GFRA2 GDNF family receptor alpha-2 in Homo sapiens [O00451]

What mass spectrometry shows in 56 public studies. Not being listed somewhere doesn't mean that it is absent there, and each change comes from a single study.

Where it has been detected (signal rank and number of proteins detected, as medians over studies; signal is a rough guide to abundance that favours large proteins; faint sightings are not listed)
• IMR-32 cells | no. 370 of 3200 (1 study)
• cerebrospinal fluid | no. 330 of 1000 (15 studies, middle half 310 to 370)
• perirhinal cortex | no. 1400 of 4900 (1 study)
• motor cortex | no. 1300 of 3000 (1 study)
• white matter | no. 2000 of 6900 (1 study)
• neuroblastoma cells | no. 1600 of 3800 (1 study)
• entorhinal cortex | no. 1900 of 4800 (1 study)
• cerebral cortex | no. 2200 of 5500 (4 studies, 1200 to 2500)
• NB1 cells | no. 2700 of 8300 (2 studies, 1700 to 3700)
• frontal cortex | no. 2000 of 3900 (4 studies, 1500 to 2400)
• SK-N-BE(2) cells | no. 2800 of 7600 (1 study)
• CA1 region of hippocampus | no. 2400 of 5300 (1 study)
• temporal cortex | no. 2500 of 4800 (2 studies)
• parietal cortex | no. 2400 of 3700 (1 study)
• BE(2)-C cells | no. 3500 of 7400 (1 study)
• hippocampus | no. 2700 of 4200 (3 studies, 2100 to 2800)
• prefrontal cortex | no. 3800 of 8500 (1 study)
• iPSC-derived midbrain dopaminergic neurons | no. 3600 of 6800 (2 studies, 3600 to 3700)
• midbrain organoids | no. 3800 of 6300 (1 study)
• induced neurons | no. 4200 of 7600 (3 studies, 3600 to 5100)
• induced pluripotent stem cells | no. 4600 of 7800 (1 study)
• retinal pigment epithelium | no. 4400 of 7100 (1 study)
• cerebral organoids | no. 4600 of 7500 (3 studies, 2000 to 5200)
• iPSC-derived neural cells | no. 5000 of 8300 (1 study)

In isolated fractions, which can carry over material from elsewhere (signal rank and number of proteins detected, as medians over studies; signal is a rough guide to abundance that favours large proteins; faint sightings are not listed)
• neuroblastoma xenograft, plasma membrane | no. 91 of 4300 (1 study)
• IMR-5 cells, plasma membrane | no. 120 of 4500 (1 study)
• NLF cells, plasma membrane | no. 200 of 4300 (1 study)
• Kelly cells, plasma membrane | no. 330 of 3400 (1 study)
• cerebrospinal fluid, bead-enriched fraction | no. 220 of 880 (1 study)
• SK-N-AS cells, plasma membrane | no. 510 of 4400 (1 study)
• NBL-S cells, plasma membrane | no. 560 of 4800 (1 study)
• NB-EBC1 cells, plasma membrane | no. 990 of 5000 (1 study)

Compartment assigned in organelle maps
• plasma membrane | iNeurons

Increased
• 14 days of differentiation (PBS) vs undifferentiated, in human neural stem cells differentiated in culture for 14 days vs human neural stem cells in culture: quantified only in PBS (n=3)
• embryoid body differentiation vs undifferentiated stem cells, in embryoid bodies differentiated from human H9 embryonic stem cells vs human H9 embryonic stem cells: 2× (n=3)
• Ngn2-induced neurons (18 days) vs hiPSCs, in human hiPSC-derived Ngn2-induced neurons vs human hiPSCs: quantified only in iN neurons (n=2)
• day 14 of neuronal induction vs undifferentiated iPSCs, in human iPSC-derived cells carrying doxycycline-inducible NGN2, cultured feeder-free: 2.2× (n=3)
• day 5 vs day 3 of doxycycline-induced NGN3 differentiation, in human NGN3-inducible iPSC-derived neurons (NGN3m line) differentiated in culture: quantified only in Day 5 (n=3)
• ALKAL2 with lorlatinib vs ALKAL2 alone, 24 h, in human NB1 neuroblastoma cells: 1.8× (n=2)

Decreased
• subarachnoid hemorrhage vs control, in cerebrospinal fluid from human patients: 2× (n=4)
• doxycycline-induced EWSR1-FLI1 knockdown vs untreated, in human CHLA-10 Ewing sarcoma cells with doxycycline-inducible EWSR1-FLI1 shRNA: 4× (n=3)
• doxycycline-induced EWSR1-FLI1 knockdown vs untreated, in human EW-1 Ewing sarcoma cells with doxycycline-inducible EWSR1-FLI1 shRNA: 2.7× (n=3)
• doxycycline-induced EWSR1-ERG knockdown vs untreated, in human EW-3 Ewing sarcoma cells with doxycycline-inducible EWSR1-ERG shRNA: 2.4× (n=3)
• C9ORF72 frontotemporal dementia vs control, in synaptosomes from postmortem human frontal cortex: 2× (n=10)
• ALKAL2 (24 h) vs untreated, in human NB1 neuroblastoma cells: 1.5× (n=2)
• 12 h after enzymatic dissociation vs undissociated monolayer, in human induced pluripotent stem cell-derived retinal pigment epithelium monolayers: 3.7× (n=3)
• 48 h after enzymatic dissociation vs undissociated monolayer, in human induced pluripotent stem cell-derived retinal pigment epithelium monolayers: 5.8× (n=3)
• semantic dementia vs non-demented controls, in laser-microdissected grey matter of temporal cortex from human post-mortem brain: 1.9× (n=22)
• early-onset Alzheimer's disease vs age-matched cognitively unimpaired younger controls, in post-mortem middle temporal lobe grey matter from human donors: 1.8× (n=11)
• late-onset Alzheimer's disease vs age-matched cognitively unimpaired older controls, in post-mortem middle temporal lobe grey matter from human donors: 1.6× (n=31)

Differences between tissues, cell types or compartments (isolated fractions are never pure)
• isolated cerebral vessels vs bulk cortical tissue, in cortical brain tissue of healthy adult humans: 5.1× lower (n=4)
• extracellular vesicles vs input CSF, in Homo sapiens cerebrospinal fluid: 3.2× lower (n=2, technical repeats)